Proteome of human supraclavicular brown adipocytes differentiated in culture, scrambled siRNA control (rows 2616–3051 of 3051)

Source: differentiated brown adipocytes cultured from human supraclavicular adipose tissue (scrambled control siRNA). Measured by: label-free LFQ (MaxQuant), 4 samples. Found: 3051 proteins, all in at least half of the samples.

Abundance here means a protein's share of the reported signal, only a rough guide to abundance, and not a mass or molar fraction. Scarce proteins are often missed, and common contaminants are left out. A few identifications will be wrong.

* USP15 (Ubiquitin carboxyl-terminal hydrolase 15): 8 ppm
* IMPDH1 (Inosine-5'-monophosphate dehydrogenase 1): 8 ppm
* SLC16A3 (Monocarboxylate transporter 4): 8 ppm
* IGBP1 (Immunoglobulin-binding protein 1): 8 ppm
* TFAM (Transcription factor A, mitochondrial): 8 ppm
* SDC4 (Syndecan-4): 8 ppm
* CYP4F22 (Ultra-long-chain fatty acid omega-hydroxylase): 7.9 ppm
* MSRB2 (Methionine-R-sulfoxide reductase B2, mitochondrial): 7.9 ppm
* CYP51A1 (Lanosterol 14-alpha demethylase): 7.9 ppm
* DHX30 (ATP-dependent RNA helicase DHX30): 7.8 ppm
* USP24 (Ubiquitin carboxyl-terminal hydrolase 24): 7.8 ppm
* FAM234A (Protein FAM234A): 7.8 ppm
* MRPL15 (Large ribosomal subunit protein uL15m): 7.8 ppm
* OPA3 (Optic atrophy 3 protein): 7.8 ppm
* USP47 (Ubiquitin carboxyl-terminal hydrolase 47): 7.8 ppm
* ALG5 (Dolichyl-phosphate beta-glucosyltransferase): 7.8 ppm
* RRS1 (Ribosome biogenesis regulatory protein homolog): 7.8 ppm
* RAB12 (Ras-related protein Rab-12): 7.7 ppm
* ECHDC3 (Enoyl-CoA hydratase domain-containing protein 3, mitochondrial): 7.7 ppm
* MRPL17 (Large ribosomal subunit protein bL17m): 7.7 ppm
* DENND4C (DENN domain-containing protein 4C): 7.7 ppm
* OSBPL11 (Oxysterol-binding protein-related protein 11): 7.7 ppm
* MID1IP1 (Mid1-interacting protein 1): 7.7 ppm
* STAT5B (Signal transducer and activator of transcription 5B): 7.7 ppm
* VPS11 (Vacuolar protein sorting-associated protein 11 homolog): 7.7 ppm
* NOLC1 (Nucleolar and coiled-body phosphoprotein 1): 7.7 ppm
* PRRX1 (Paired mesoderm homeobox protein 1): 7.7 ppm
* CPSF7 (Cleavage and polyadenylation specificity factor subunit 7): 7.6 ppm
* CERT1 (Ceramide transfer protein): 7.6 ppm
* MRPL22 (Large ribosomal subunit protein uL22m): 7.6 ppm
* NUMB (Protein numb homolog): 7.6 ppm
* MRPL58 (Large ribosomal subunit protein mL62): 7.5 ppm
* AKR1B10 (Aldo-keto reductase family 1 member B10): 7.5 ppm
* SLC38A10 (Solute carrier family 38 member 10): 7.5 ppm
* DRG1 (Developmentally-regulated GTP-binding protein 1): 7.5 ppm
* UBA7 (Ubiquitin-like modifier-activating enzyme 7): 7.4 ppm
* CYP20A1 (Cytochrome P450 20A1): 7.4 ppm
* PLCB3 (1-phosphatidylinositol 4,5-bisphosphate phosphodiesterase beta-3): 7.4 ppm
* FBLN1 (Fibulin-1): 7.4 ppm
* XRN2 (5'-3' exoribonuclease 2): 7.4 ppm
* ADISSP (Adipose-secreted signaling protein): 7.4 ppm
* TGFB1I1 (Transforming growth factor beta-1-induced transcript 1 protein): 7.3 ppm
* MYCBP (c-Myc-binding protein): 7.3 ppm
* TBL1XR1 (F-box-like/WD repeat-containing protein TBL1XR1): 7.3 ppm
* PAFAH1B3 (Platelet-activating factor acetylhydrolase IB subunit alpha1): 7.3 ppm
* CCDC25 (Coiled-coil domain-containing protein 25): 7.3 ppm
* LRP1B (Low-density lipoprotein receptor-related protein 1B): 7.3 ppm
* MEAK7 (MTOR-associated protein MEAK7): 7.3 ppm
* MTHFS (5-formyltetrahydrofolate cyclo-ligase): 7.2 ppm
* UBXN6 (UBX domain-containing protein 6): 7.2 ppm
* CPT1B (Carnitine O-palmitoyltransferase 1, muscle isoform): 7.2 ppm
* NT5C (5'(3')-deoxyribonucleotidase, cytosolic type): 7.2 ppm
* HSBP1 (Heat shock factor-binding protein 1): 7.2 ppm
* SMDT1 (Essential MCU regulator, mitochondrial): 7.1 ppm
* ZFR (Zinc finger RNA-binding protein): 7.1 ppm
* AAK1 (AP2-associated protein kinase 1): 7.1 ppm
* TTC38 (Tetratricopeptide repeat protein 38): 7.1 ppm
* GSTM5 (Glutathione S-transferase Mu 5): 7.1 ppm
* ARRB1 (Beta-arrestin-1): 7.1 ppm
* SCYL1 (N-terminal kinase-like protein): 7.1 ppm
* PHYH (Phytanoyl-CoA dioxygenase, peroxisomal): 7.1 ppm
* HYI (Putative hydroxypyruvate isomerase): 7.1 ppm
* MICAL1 ([F-actin]-monooxygenase MICAL1): 7 ppm
* BROX (BRO1 domain-containing protein BROX): 7 ppm
* TLR3 (Toll-like receptor 3): 7 ppm
* NUP153 (Nuclear pore complex protein Nup153): 7 ppm
* COQ6 (Ubiquinone biosynthesis monooxygenase COQ6, mitochondrial): 7 ppm
* SIRT2 (NAD-dependent protein deacetylase sirtuin-2): 7 ppm
* MON2 (Protein MON2 homolog): 7 ppm
* YY1 (Transcriptional repressor protein YY1): 7 ppm
* SCRN3 (Secernin-3): 7 ppm
* OGT (UDP-N-acetylglucosamine--peptide N-acetylglucosaminyltransferase 110 kDa subunit): 6.9 ppm
* S1PR2 (Sphingosine 1-phosphate receptor 2): 6.9 ppm
* GATC (Glutamyl-tRNA(Gln) amidotransferase subunit C, mitochondrial): 6.9 ppm
* DDX18 (ATP-dependent RNA helicase DDX18): 6.9 ppm
* MOSPD2 (Motile sperm domain-containing protein 2): 6.9 ppm
* COMMD10 (COMM domain-containing protein 10): 6.9 ppm
* NT5DC1 (5'-nucleotidase domain-containing protein 1): 6.8 ppm
* CILP (Cartilage intermediate layer protein 1): 6.8 ppm
* TOP1 (DNA topoisomerase 1): 6.8 ppm
* AUH (Methylglutaconyl-CoA hydratase, mitochondrial): 6.8 ppm
* BABAM1 (BRISC and BRCA1-A complex member 1): 6.8 ppm
* PPFIA1 (Liprin-alpha-1): 6.8 ppm
* IPO4 (Importin-4): 6.8 ppm
* COMMD7 (COMM domain-containing protein 7): 6.8 ppm
* WLS (Protein wntless homolog): 6.8 ppm
* PDK2 ([Pyruvate dehydrogenase (acetyl-transferring)] kinase isozyme 2, mitochondrial): 6.8 ppm
* PACSIN3 (Protein kinase C and casein kinase substrate in neurons protein 3): 6.7 ppm
* ME3 (NADP-dependent malic enzyme, mitochondrial): 6.7 ppm
* EXOC1 (Exocyst complex component 1): 6.7 ppm
* RELCH (RAB11-binding protein RELCH): 6.7 ppm
* TBC1D23 (TBC1 domain family member 23): 6.7 ppm
* RAB11FIP5 (Rab11 family-interacting protein 5): 6.7 ppm
* ARIH1 (E3 ubiquitin-protein ligase ARIH1): 6.7 ppm
* EFR3A (Protein EFR3 homolog A): 6.7 ppm
* MTA2 (Metastasis-associated protein MTA2): 6.6 ppm
* DENND10 (DENN domain-containing protein 10): 6.6 ppm
* DCUN1D1 (DCN1-like protein 1): 6.6 ppm
* PRELP (Prolargin): 6.6 ppm
* VPS16 (Vacuolar protein sorting-associated protein 16 homolog): 6.6 ppm
* AARS2 (Alanine--tRNA ligase, mitochondrial): 6.6 ppm
* PNKD (Probable thioesterase PNKD): 6.6 ppm
* RPL7L1 (Ribosomal protein uL30-like): 6.6 ppm
* EMC4 (ER membrane protein complex subunit 4): 6.6 ppm
* UBE2R2 (Ubiquitin-conjugating enzyme E2 R2): 6.6 ppm
* ATP6V1D (V-type proton ATPase subunit D): 6.6 ppm
* STXBP5 (Syntaxin-binding protein 5): 6.5 ppm
* ATPAF1 (ATP synthase mitochondrial F1 complex assembly factor 1): 6.5 ppm
* WDR44 (WD repeat-containing protein 44): 6.5 ppm
* NUDT9 (ADP-ribose pyrophosphatase, mitochondrial): 6.5 ppm
* SRGAP2/SRGAP2B/SRGAP2C (SLIT-ROBO Rho GTPase-activating protein 2): 6.5 ppm
* OVCA2 (Esterase OVCA2): 6.5 ppm
* CRYL1 (Lambda-crystallin homolog): 6.5 ppm
* NTPCR (Cancer-related nucleoside-triphosphatase): 6.5 ppm
* EPN2 (Epsin-2): 6.5 ppm
* TNPO3 (Transportin-3): 6.5 ppm
* YTHDF3 (YTH domain-containing family protein 3): 6.5 ppm
* RWDD4 (RWD domain-containing protein 4): 6.5 ppm
* UBA5 (Ubiquitin-like modifier-activating enzyme 5): 6.4 ppm
* LMF2 (Lipase maturation factor 2): 6.4 ppm
* STX2 (Syntaxin-2): 6.4 ppm
* ABCD1 (ATP-binding cassette sub-family D member 1): 6.4 ppm
* CDC42EP1 (Cdc42 effector protein 1): 6.4 ppm
* PUS1 (Pseudouridylate synthase 1 homolog): 6.3 ppm
* WARS2 (Tryptophan--tRNA ligase, mitochondrial): 6.3 ppm
* SNX33 (Sorting nexin-33): 6.3 ppm
* HSP90AB4P (Putative heat shock protein HSP 90-beta 4): 6.2 ppm
* RABL6 (Rab-like protein 6): 6.2 ppm
* COMMD1 (COMM domain-containing protein 1): 6.2 ppm
* CSTF2 (Cleavage stimulation factor subunit 2): 6.2 ppm
* SIRT5 (NAD-dependent protein deacylase sirtuin-5, mitochondrial): 6.2 ppm
* GFM2 (Ribosome-releasing factor 2, mitochondrial): 6.2 ppm
* SGCB (Beta-sarcoglycan): 6.1 ppm
* TP53BP1 (TP53-binding protein 1): 6.1 ppm
* GPR107 (Protein GPR107): 6.1 ppm
* IBA57 (Iron-sulfur cluster assembly factor IBA57, mitochondrial): 6.1 ppm
* ORMDL2/ORMDL3/ORMDL1 (ORM1-like protein 2): 6.1 ppm
* NUDT4 (Diphosphoinositol polyphosphate phosphohydrolase 2): 6.1 ppm
* STX18 (Syntaxin-18): 6 ppm
* SH3GLB2 (Endophilin-B2): 6 ppm
* MMP2 (72 kDa type IV collagenase): 6 ppm
* MAPK14 (Mitogen-activated protein kinase 14): 5.9 ppm
* CHMP5 (Charged multivesicular body protein 5): 5.9 ppm
* PEX11B (Peroxisomal membrane protein 11B): 5.9 ppm
* BCKDK (Branched-chain alpha-ketoacid dehydrogenase kinase): 5.9 ppm
* SHC1 (SHC-transforming protein 1): 5.9 ppm
* TBC1D15 (TBC1 domain family member 15): 5.9 ppm
* ADAM9 (Disintegrin and metalloproteinase domain-containing protein 9): 5.9 ppm
* AARSD1 (Alanyl-tRNA editing protein Aarsd1): 5.8 ppm
* SUPV3L1 (ATP-dependent RNA helicase SUPV3L1, mitochondrial): 5.8 ppm
* UAP1L1 (UDP-N-acetylhexosamine pyrophosphorylase-like protein 1): 5.8 ppm
* ALG1 (Chitobiosyldiphosphodolichol beta-mannosyltransferase): 5.8 ppm
* GHITM (Growth hormone-inducible transmembrane protein): 5.8 ppm
* KIF2A (Kinesin-like protein KIF2A): 5.8 ppm
* TRIP4 (Activating signal cointegrator 1): 5.7 ppm
* GOLGA7/GOLGA7B (Golgin subfamily A member 7): 5.7 ppm
* NUP88 (Nuclear pore complex protein Nup88): 5.7 ppm
* CLN5 (Bis(monoacylglycero)phosphate synthase CLN5): 5.7 ppm
* CDC42EP4 (Cdc42 effector protein 4): 5.7 ppm
* SNX4 (Sorting nexin-4): 5.7 ppm
* LLGL1 (Lethal(2) giant larvae protein homolog 1): 5.7 ppm
* C1orf198 (Uncharacterized protein C1orf198): 5.7 ppm
* FAM50A/FAM50B (Protein FAM50A): 5.6 ppm
* OXSM (3-oxoacyl-[acyl-carrier-protein] synthase, mitochondrial): 5.6 ppm
* USE1 (Vesicle transport protein USE1): 5.6 ppm
* IPO11 (Importin-11): 5.5 ppm
* PHKB (Phosphorylase b kinase regulatory subunit beta): 5.5 ppm
* COQ8A (Atypical kinase COQ8A, mitochondrial): 5.5 ppm
* TIGAR (Fructose-2,6-bisphosphatase TIGAR): 5.5 ppm
* ARPC1A (Actin-related protein 2/3 complex subunit 1A): 5.5 ppm
* TRAPPC6B (Trafficking protein particle complex subunit 6B): 5.5 ppm
* SFRP1 (Secreted frizzled-related protein 1): 5.5 ppm
* TMEM106B (Transmembrane protein 106B): 5.4 ppm
* F3 (Tissue factor): 5.4 ppm
* BTN3A3 (Butyrophilin subfamily 3 member A3): 5.4 ppm
* ARL15 (ADP-ribosylation factor-like protein 15): 5.4 ppm
* MAPT (Microtubule-associated protein tau): 5.3 ppm
* MRM3 (rRNA methyltransferase 3, mitochondrial): 5.3 ppm
* ATP11C (Phospholipid-transporting ATPase IG): 5.3 ppm
* CTPS1 (CTP synthase 1): 5.2 ppm
* PPP2R5E (Serine/threonine-protein phosphatase 2A 56 kDa regulatory subunit epsilon isoform): 5.2 ppm
* NDRG3 (Protein NDRG3): 5.2 ppm
* SIK2 (Serine/threonine-protein kinase SIK2): 5.2 ppm
* GNAI1 (Guanine nucleotide-binding protein G(i) subunit alpha-1): 5.2 ppm
* OCRL (Inositol polyphosphate 5-phosphatase OCRL): 5.2 ppm
* WDFY1 (WD repeat and FYVE domain-containing protein 1): 5.2 ppm
* UBE3A (Ubiquitin-protein ligase E3A): 5.2 ppm
* STX8 (Syntaxin-8): 5.2 ppm
* MAGOH/MAGOHB (Protein mago nashi homolog): 5.1 ppm
* CTSH (Pro-cathepsin H): 5.1 ppm
* GATAD2B (Transcriptional repressor p66-beta): 5.1 ppm
* MRPS26 (Small ribosomal subunit protein mS26): 5.1 ppm
* F11R (Junctional adhesion molecule A): 5 ppm
* ERMP1 (Endoplasmic reticulum metallopeptidase 1): 5 ppm
* NDUFB8 (NADH dehydrogenase [ubiquinone] 1 beta subcomplex subunit 8, mitochondrial): 5 ppm
* UBFD1 (Ubiquitin domain-containing protein UBFD1): 5 ppm
* GEMIN5 (Gem-associated protein 5): 5 ppm
* UBE2Z (Ubiquitin-conjugating enzyme E2 Z): 5 ppm
* CIAO1 (Probable cytosolic iron-sulfur protein assembly protein CIAO1): 4.9 ppm
* UFC1 (Ubiquitin-fold modifier-conjugating enzyme 1): 4.9 ppm
* KIF1B (Kinesin-like protein KIF1B): 4.9 ppm
* POLR2A (DNA-directed RNA polymerase II subunit RPB1): 4.9 ppm
* EEF2K (Eukaryotic elongation factor 2 kinase): 4.9 ppm
* PDS5B (Sister chromatid cohesion protein PDS5 homolog B): 4.9 ppm
* SLC33A1 (Acetyl-coenzyme A transporter 1): 4.8 ppm
* NUP107 (Nuclear pore complex protein Nup107): 4.8 ppm
* PIEZO1 (Piezo-type mechanosensitive ion channel component 1): 4.8 ppm
* AP1S1 (AP-1 complex subunit sigma-1A): 4.8 ppm
* FNDC3A (Fibronectin type-III domain-containing protein 3A): 4.8 ppm
* NUP85 (Nuclear pore complex protein Nup85): 4.7 ppm
* SNAP29 (Synaptosomal-associated protein 29): 4.7 ppm
* FMR1 (Fragile X messenger ribonucleoprotein 1): 4.6 ppm
* TFCP2/UBP1 (Alpha-globin transcription factor CP2): 4.6 ppm
* NELFB (Negative elongation factor B): 4.6 ppm
* ZNF428 (Zinc finger protein 428): 4.6 ppm
* CHID1 (Chitinase domain-containing protein 1): 4.6 ppm
* PKN2 (Serine/threonine-protein kinase N2): 4.5 ppm
* CPSF1 (Cleavage and polyadenylation specificity factor subunit 1): 4.5 ppm
* ABCA6 (ATP-binding cassette sub-family A member 6): 4.5 ppm
* NUP43 (Nucleoporin Nup43): 4.5 ppm
* BAG5 (BAG family molecular chaperone regulator 5): 4.5 ppm
* TPPP3 (Tubulin polymerization-promoting protein family member 3): 4.5 ppm
* RNPS1 (RNA-binding protein with serine-rich domain 1): 4.5 ppm
* AGFG2 (Arf-GAP domain and FG repeat-containing protein 2): 4.4 ppm
* DOCK1 (Dedicator of cytokinesis protein 1): 4.4 ppm
* ARHGEF10 (Rho guanine nucleotide exchange factor 10): 4.4 ppm
* TBC1D13 (TBC1 domain family member 13): 4.4 ppm
* MFAP5 (Microfibrillar-associated protein 5): 4.4 ppm
* CYP4B1 (Cytochrome P450 4B1): 4.4 ppm
* MAN2C1 (Alpha-mannosidase 2C1): 4.4 ppm
* MSRA (Mitochondrial peptide methionine sulfoxide reductase): 4.4 ppm
* PPP2R5A (Serine/threonine-protein phosphatase 2A 56 kDa regulatory subunit alpha isoform): 4.4 ppm
* VPS39 (Vam6/Vps39-like protein): 4.4 ppm
* FTSJ3 (pre-rRNA 2'-O-ribose RNA methyltransferase FTSJ3): 4.4 ppm
* COQ5 (2-methoxy-6-polyprenyl-1,4-benzoquinol methylase, mitochondrial): 4.4 ppm
* LAMA2 (Laminin subunit alpha-2): 4.3 ppm
* DDX23 (Probable ATP-dependent RNA helicase DDX23): 4.3 ppm
* TRIM21 (E3 ubiquitin-protein ligase TRIM21): 4.3 ppm
* PRKACB (cAMP-dependent protein kinase catalytic subunit beta): 4.3 ppm
* STK3 (Serine/threonine-protein kinase 3): 4.3 ppm
* LANCL2 (LanC-like protein 2): 4.3 ppm
* NEMF (Ribosome quality control complex subunit NEMF): 4.3 ppm
* COL5A2 (Collagen alpha-2(V) chain): 4.3 ppm
* SIRPA (Tyrosine-protein phosphatase non-receptor type substrate 1): 4.2 ppm
* AFAP1L1 (Actin filament-associated protein 1-like 1): 4.2 ppm
* CDIPT (CDP-diacylglycerol--inositol 3-phosphatidyltransferase): 4.2 ppm
* HMBS (Porphobilinogen deaminase): 4.2 ppm
* GBP2 (Guanylate-binding protein 2): 4.2 ppm
* COX7A2L (Cytochrome c oxidase subunit 7A2-like, mitochondrial): 4.2 ppm
* CRELD2 (Protein disulfide isomerase CRELD2): 4.1 ppm
* PGGT1B (Geranylgeranyl transferase type-1 subunit beta): 4.1 ppm
* SUOX (Sulfite oxidase, mitochondrial): 4.1 ppm
* NBAS (NBAS subunit of NRZ tethering complex): 4.1 ppm
* TREX1 (Three-prime repair exonuclease 1): 4.1 ppm
* GSTT2B/GSTT2 (Glutathione S-transferase theta-2B): 4.1 ppm
* PALMD (Palmdelphin): 4.1 ppm
* TEX10 (Testis-expressed protein 10): 4 ppm
* HTT (Huntingtin): 4 ppm
* EXOSC7 (Exosome complex component RRP42): 4 ppm
* CEP170 (Centrosomal protein of 170 kDa): 4 ppm
* SGPL1 (Sphingosine-1-phosphate lyase 1): 4 ppm
* ACBD6 (Acyl-CoA-binding domain-containing protein 6): 4 ppm
* POGLUT1 (Protein O-glucosyltransferase 1): 4 ppm
* UBTD1/UBTD2 (Ubiquitin domain-containing protein 1): 4 ppm
* ATE1 (Arginyl-tRNA--protein transferase 1): 4 ppm
* SDC3 (Syndecan-3): 3.9 ppm
* NCALD (Neurocalcin-delta): 3.9 ppm
* ATP6V0C (V-type proton ATPase 16 kDa proteolipid subunit c): 3.9 ppm
* STARD3NL (STARD3 N-terminal-like protein): 3.9 ppm
* RABGAP1 (Rab GTPase-activating protein 1): 3.9 ppm
* DCUN1D3 (DCN1-like protein 3): 3.8 ppm
* HSPA2 (Heat shock-related 70 kDa protein 2): 3.8 ppm
* AKAP8 (A-kinase anchor protein 8): 3.8 ppm
* CBR4 (3-oxoacyl-[acyl-carrier-protein] reductase): 3.8 ppm
* YME1L1 (ATP-dependent zinc metalloprotease YME1L1): 3.8 ppm
* SEPTIN5 (Septin-5): 3.8 ppm
* FXR2 (RNA-binding protein FXR2): 3.8 ppm
* PRUNE2 (Protein prune homolog 2): 3.7 ppm
* TARS2 (Threonine--tRNA ligase, mitochondrial): 3.7 ppm
* FKBP8 (Peptidyl-prolyl cis-trans isomerase FKBP8): 3.7 ppm
* THTPA (Thiamine-triphosphatase): 3.7 ppm
* LPCAT2 (Lysophosphatidylcholine acyltransferase 2): 3.7 ppm
* NLRX1 (NLR family member X1): 3.7 ppm
* GAK (Cyclin-G-associated kinase): 3.7 ppm
* NSUN2 (RNA cytosine C(5)-methyltransferase NSUN2): 3.6 ppm
* DNAJC2 (DnaJ homolog subfamily C member 2): 3.6 ppm
* LAMB2 (Laminin subunit beta-2): 3.6 ppm
* FGF2 (Fibroblast growth factor 2): 3.6 ppm
* MRPS10 (Small ribosomal subunit protein uS10m): 3.6 ppm
* PCID2 (PCI domain-containing protein 2): 3.6 ppm
* ADAM10 (Disintegrin and metalloproteinase domain-containing protein 10): 3.5 ppm
* HECTD1 (E3 ubiquitin-protein ligase HECTD1): 3.5 ppm
* PIP4P1 (Type 1 phosphatidylinositol 4,5-bisphosphate 4-phosphatase): 3.5 ppm
* CDKN2AIP (CDKN2A-interacting protein): 3.5 ppm
* NMNAT1 (Nicotinamide/nicotinic acid mononucleotide adenylyltransferase 1): 3.5 ppm
* VPS50 (Syndetin): 3.5 ppm
* ACBD5 (Acyl-CoA-binding domain-containing protein 5): 3.5 ppm
* GGT7 (Glutathione hydrolase 7): 3.4 ppm
* COPS7B (COP9 signalosome complex subunit 7b): 3.4 ppm
* TMEM128 (Transmembrane protein 128): 3.4 ppm
* NRCAM (Neuronal cell adhesion molecule): 3.4 ppm
* PNPLA8 (Calcium-independent phospholipase A2-gamma): 3.4 ppm
* NHERF1 (Na(+)/H(+) exchange regulatory cofactor NHE-RF1): 3.4 ppm
* BECN1 (Beclin-1): 3.4 ppm
* TNFAIP8L3 (Tumor necrosis factor alpha-induced protein 8-like protein 3): 3.3 ppm
* NCS1 (Neuronal calcium sensor 1): 3.3 ppm
* TMEM161A (Transmembrane protein 161A): 3.3 ppm
* CTBS (Di-N-acetylchitobiase): 3.3 ppm
* RAE1 (mRNA export factor RAE1): 3.3 ppm
* LRRN4CL (LRRN4 C-terminal-like protein): 3.3 ppm
* STRN4 (Striatin-4): 3.3 ppm
* DHRS3 (Short-chain dehydrogenase/reductase 3): 3.3 ppm
* STAMBP (STAM-binding protein): 3.3 ppm
* TSC22D4 (TSC22 domain family protein 4): 3.2 ppm
* LMO7 (LIM domain only protein 7): 3.2 ppm
* RABEP2 (Rab GTPase-binding effector protein 2): 3.2 ppm
* LGALS8 (Galectin-8): 3.2 ppm
* SLC16A2 (Monocarboxylate transporter 8): 3.2 ppm
* GOLGA2 (Golgin subfamily A member 2): 3.2 ppm
* DNM1 (Dynamin-1): 3.1 ppm
* PPP1R21 (Protein phosphatase 1 regulatory subunit 21): 3.1 ppm
* WASL (Actin nucleation-promoting factor WASL): 3.1 ppm
* FYN (Tyrosine-protein kinase Fyn): 3 ppm
* SRA1 (Steroid receptor RNA activator 1): 3 ppm
* TBCEL (Tubulin-specific chaperone cofactor E-like protein): 3 ppm
* LRRC40 (Leucine-rich repeat-containing protein 40): 3 ppm
* YLPM1 (YLP motif-containing protein 1): 3 ppm
* L2HGDH (L-2-hydroxyglutarate dehydrogenase, mitochondrial): 2.9 ppm
* SYVN1 (E3 ubiquitin-protein ligase synoviolin): 2.9 ppm
* BPGM (Bisphosphoglycerate mutase): 2.9 ppm
* ASCC2 (Activating signal cointegrator 1 complex subunit 2): 2.9 ppm
* MAP2K4 (Dual specificity mitogen-activated protein kinase kinase 4): 2.9 ppm
* TOR1B (Torsin-1B): 2.9 ppm
* TMEM87A (Transmembrane protein 87A): 2.9 ppm
* FUT8 (Alpha-(1,6)-fucosyltransferase): 2.9 ppm
* CNPY3 (Protein canopy homolog 3): 2.9 ppm
* PELO (Protein pelota homolog): 2.8 ppm
* SMU1 (WD40 repeat-containing protein SMU1): 2.8 ppm
* ITPRID2 (Protein ITPRID2): 2.8 ppm
* OXR1 (Oxidation resistance protein 1): 2.8 ppm
* COPZ1 (Coatomer subunit zeta-1): 2.8 ppm
* FKBP14 (Peptidyl-prolyl cis-trans isomerase FKBP14): 2.8 ppm
* QPCTL (Glutaminyl-peptide cyclotransferase-like protein): 2.8 ppm
* ABCD2 (ATP-binding cassette sub-family D member 2): 2.8 ppm
* BORCS6 (BLOC-1-related complex subunit 6): 2.8 ppm
* SUPT5H (Transcription elongation factor SPT5): 2.7 ppm
* TBC1D2B (TBC1 domain family member 2B): 2.7 ppm
* DST (Dystonin): 2.7 ppm
* HDAC2/HDAC1 (Histone deacetylase 2): 2.7 ppm
* GK/GK3 (Glycerol kinase): 2.6 ppm
* LIMD1 (LIM domain-containing protein 1): 2.6 ppm
* DDX42 (ATP-dependent RNA helicase DDX42): 2.6 ppm
* TBC1D10A (TBC1 domain family member 10A): 2.6 ppm
* WDR91 (WD repeat-containing protein 91): 2.6 ppm
* NXF1 (Nuclear RNA export factor 1): 2.6 ppm
* LTN1 (E3 ubiquitin-protein ligase listerin): 2.6 ppm
* RAB4B (Ras-related protein Rab-4B): 2.5 ppm
* PDXP/BARGIN (Chronophin): 2.5 ppm
* SAA1/SAA2 (Serum amyloid A-1 protein): 2.5 ppm
* RNF213 (E3 ubiquitin-protein ligase RNF213): 2.5 ppm
* TRIM3 (Tripartite motif-containing protein 3): 2.5 ppm
* TRAM2 (Translocating chain-associated membrane protein 2): 2.5 ppm
* IK (Protein Red): 2.5 ppm
* RAD21 (Double-strand-break repair protein rad21 homolog): 2.5 ppm
* EIPR1 (EARP and GARP complex-interacting protein 1): 2.5 ppm
* UBXN7 (UBX domain-containing protein 7): 2.5 ppm
* CHMP2B (Charged multivesicular body protein 2b): 2.4 ppm
* MTREX (Exosome RNA helicase MTR4): 2.4 ppm
* PPP4R2 (Serine/threonine-protein phosphatase 4 regulatory subunit 2): 2.4 ppm
* DHRS11 (Dehydrogenase/reductase SDR family member 11): 2.4 ppm
* PRKCD (Protein kinase C delta type): 2.3 ppm
* HLA-C (HLA class I histocompatibility antigen, C alpha chain): 2.3 ppm
* AGO2 (Protein argonaute-2): 2.3 ppm
* HACL1 (2-hydroxyacyl-CoA lyase 1): 2.3 ppm
* ABLIM1 (Actin-binding LIM protein 1): 2.3 ppm
* TBC1D10B (TBC1 domain family member 10B): 2.3 ppm
* VPS33B (Vacuolar protein sorting-associated protein 33B): 2.3 ppm
* ZDHHC5 (Palmitoyltransferase ZDHHC5): 2.2 ppm
* NUP50 (Nuclear pore complex protein Nup50): 2.2 ppm
* IKBKB (Inhibitor of nuclear factor kappa-B kinase subunit beta): 2.2 ppm
* SNX15 (Sorting nexin-15): 2.2 ppm
* TMUB1 (Transmembrane and ubiquitin-like domain-containing protein 1): 2.2 ppm
* CEP72 (Centrosomal protein of 72 kDa): 2.2 ppm
* SHOC2 (Leucine-rich repeat protein SHOC-2): 2.1 ppm
* PEX5 (Peroxisomal targeting signal 1 receptor): 2.1 ppm
* SETMAR (Histone-lysine N-methyltransferase SETMAR): 2.1 ppm
* LRCH3 (DISP complex protein LRCH3): 2.1 ppm
* ARMC8 (Armadillo repeat-containing protein 8): 2.1 ppm
* LPCAT1 (Lysophosphatidylcholine acyltransferase 1): 2 ppm
* SSBP2/SSBP3 (Single-stranded DNA-binding protein 2): 1.9 ppm
* REPS1 (RalBP1-associated Eps domain-containing protein 1): 1.9 ppm
* PRG4 (Proteoglycan 4): 1.9 ppm
* HOMER3 (Homer protein homolog 3): 1.9 ppm
* PTK2B (Protein-tyrosine kinase 2-beta): 1.8 ppm
* MRPL27 (Large ribosomal subunit protein bL27m): 1.8 ppm
* OSBPL9 (Oxysterol-binding protein-related protein 9): 1.8 ppm
* LRBA (Lipopolysaccharide-responsive and beige-like anchor protein): 1.8 ppm
* GRIPAP1 (GRIP1-associated protein 1): 1.8 ppm
* LUC7L3 (Luc7-like protein 3): 1.8 ppm
* ACOT8 (Acyl-coenzyme A thioesterase 8): 1.8 ppm
* KLC2 (Kinesin light chain 2): 1.8 ppm
* GOLGA4 (Golgin subfamily A member 4): 1.8 ppm
* GADD45GIP1 (Large ribosomal subunit protein mL64): 1.8 ppm
* PHLDB2 (Pleckstrin homology-like domain family B member 2): 1.7 ppm
* SESTD1 (SEC14 domain and spectrin repeat-containing protein 1): 1.7 ppm
* SORBS1 (Sorbin and SH3 domain-containing protein 1): 1.7 ppm
* PLAAT3 (Phospholipase A and acyltransferase 3): 1.7 ppm
* TIA1 (Cytotoxic granule associated RNA binding protein TIA1): 1.6 ppm
* ITGB3 (Integrin beta-3): 1.6 ppm
* POLR1C (DNA-directed RNA polymerases I and III subunit RPAC1): 1.6 ppm
* ABR (Active breakpoint cluster region-related protein): 1.6 ppm
* AIF1L (Allograft inflammatory factor 1-like): 1.6 ppm
* SART1 (U4/U6.U5 tri-snRNP-associated protein 1): 1.5 ppm
* NOB1 (RNA-binding protein NOB1): 1.5 ppm
* RBM28 (RNA-binding protein 28): 1.5 ppm
* ITGA8 (Integrin alpha-8): 1.5 ppm
* GALK2 (N-acetylgalactosamine kinase): 1.5 ppm
* SH2D4A (SH2 domain-containing protein 4A): 1.5 ppm
* NAT10 (RNA cytidine acetyltransferase): 1.5 ppm
* IRGQ (Immunity-related GTPase family Q protein): 1.5 ppm
* KLC4 (Kinesin light chain 4): 1.4 ppm
* MBP (Myelin basic protein): 1.4 ppm
* CCNYL1 (Cyclin-Y-like protein 1): 1.4 ppm
* SBF1 (Myotubularin-related protein 5): 1.3 ppm
* U2SURP (U2 snRNP-associated SURP motif-containing protein): 1.3 ppm
* CPSF2 (Cleavage and polyadenylation specificity factor subunit 2): 1.3 ppm
* LUZP1 (Leucine zipper protein 1): 1.3 ppm
* SCFD2 (Sec1 family domain-containing protein 2): 1.2 ppm
* DHRSX (Polyprenol dehydrogenase): 1.2 ppm
* TRAPPC4 (Trafficking protein particle complex subunit 4): 1.2 ppm
* TBC1D20 (TBC1 domain family member 20): 1.2 ppm
* ASCC3 (Activating signal cointegrator 1 complex subunit 3): 1.1 ppm
* TUBGCP3 (Gamma-tubulin complex component 3): 1.1 ppm
* DNMBP (Dynamin-binding protein): 1.1 ppm
* ARFGAP1 (ADP-ribosylation factor GTPase-activating protein 1): 1.1 ppm
* FBXL8 (F-box/LRR-repeat protein 8): 0.96 ppm